# rplA Large ribosomal subunit protein uL1 in Vibrio parahaemolyticus

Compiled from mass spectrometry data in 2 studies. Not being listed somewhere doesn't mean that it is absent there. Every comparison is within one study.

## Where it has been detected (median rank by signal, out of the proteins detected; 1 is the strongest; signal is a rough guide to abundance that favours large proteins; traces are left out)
- cultured cells | rank 18 of 2200 (1 study)
- biofilm | rank 25 of 1600 (1 study)

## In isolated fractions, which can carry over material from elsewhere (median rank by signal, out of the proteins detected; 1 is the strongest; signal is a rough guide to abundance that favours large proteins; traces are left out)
- cultured cells, culture medium | rank 110 of 790 (1 study)

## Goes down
- culture medium of Vibrio parahaemolyticus RIMD 2210633 Δhcp1 expressing TfoX, grown in LB with arabinose | Δhcp2 (inactive T6SS2) vs hcp2 intact, both Δhcp1 | 2.5× (n=3)